== APOA4, Apolipoprotein A-IV, Bos taurus ==

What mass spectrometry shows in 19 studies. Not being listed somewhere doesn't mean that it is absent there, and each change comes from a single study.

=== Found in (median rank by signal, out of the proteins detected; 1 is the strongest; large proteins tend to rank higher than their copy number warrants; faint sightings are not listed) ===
blood plasma [#31 of 180 (1 study)]
testis [#200 of 4400 (1 study)]
blood serum [#65 of 400 (1 study)]
vitreous humor [#140 of 1200 (1 study)]
milk (Bos mutus with Bos taurus) [#85 of 410 (1 study)]
kidney [#310 of 5200 (1 study)]
milk [#94 of 410 (2 studies, 76 to 110)]
kefir (microbial community with Bos taurus) [#93 of 390 (1 study)]
cottage cheese (microbial community with Bos taurus) [#140 of 700 (1 study)]
yogurt (microbial community with Bos taurus) [#200 of 580 (1 study)]
sour cream (microbial community with Bos taurus) [#160 of 400 (1 study)]
corpus luteum [#350 of 1700 (1 study)]
anterior pituitary [#530 of 3800 (1 study)]
submandibular gland [#650 of 3100 (1 study)]
embryo [#510 of 1700 (1 study)]
rumen epithelium [#830 of 3000 (1 study)]
skeletal muscle [#500 of 940 (1 study)]
arcuate nucleus [#1100 of 4300 (1 study)]

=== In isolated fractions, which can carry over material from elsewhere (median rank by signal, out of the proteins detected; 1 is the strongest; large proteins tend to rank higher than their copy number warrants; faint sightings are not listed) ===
blood serum, filter-retained particles [#37 of 1100 (1 study)]
uterine fluid, extracellular vesicles [#92 of 2100 (1 study)]
bone, guanidine HCl extract [#77 of 620 (1 study)]
fetal bovine serum, small extracellular vesicles [#100 of 800 (1 study)]
endometrium, decellularized extracellular matrix [#230 of 1900 (1 study)]
bone, hydroxylamine extract [#110 of 410 (1 study)]
ovarian medulla, decellularized extracellular matrix [#280 of 2200 (1 study)]
ovarian cortex, decellularized extracellular matrix [#370 of 1900 (1 study)]
oviduct, decellularized extracellular matrix [#450 of 2500 (1 study)]

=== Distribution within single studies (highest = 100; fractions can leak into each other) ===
ovarian medulla decellularized extracellular matrix 100, endometrium decellularized extracellular matrix 97, ovarian cortex decellularized extracellular matrix 65, oviduct decellularized extracellular matrix 48

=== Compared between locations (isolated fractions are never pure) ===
Bos taurus decellularized extracellular matrix | endometrium vs oviduct | 2.1× higher (n=10)